**PP_0592 (Oxidoreductase, short chain dehydrogenase/reductase family), Pseudomonas putida**

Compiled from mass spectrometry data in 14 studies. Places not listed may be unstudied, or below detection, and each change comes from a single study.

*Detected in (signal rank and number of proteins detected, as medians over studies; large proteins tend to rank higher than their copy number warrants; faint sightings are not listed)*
cultured cells [rank 780 of 2000 (14 studies, middle half 710 to 950)]

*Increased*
fleQ deletion vs parent strain [engineered Pseudomonas putida KT2440 strain 2162 cells]: 1.6x (n=4)
gacA deletion vs parent strain [engineered Pseudomonas putida KT2440 strain 2162 cells]: 2x (n=4)

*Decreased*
glucose with acetate vs glucose alone [Pseudomonas putida KT2440 wild-type strain cultures]: 2.3x (n=3)
acetate-evolved clone vs parental strain, both grown in 100 mM acetate [genome-reduced Pseudomonas putida KT2440 SEM1.4 cells grown on acetate minimal medium]: 2.9x (n=4)
gacA E197K and fabB L77P double mutant vs parental strain, both grown in 100 mM acetate [genome-reduced Pseudomonas putida KT2440 SEM1.4 cells grown on acetate minimal medium]: 2.5x (n=4)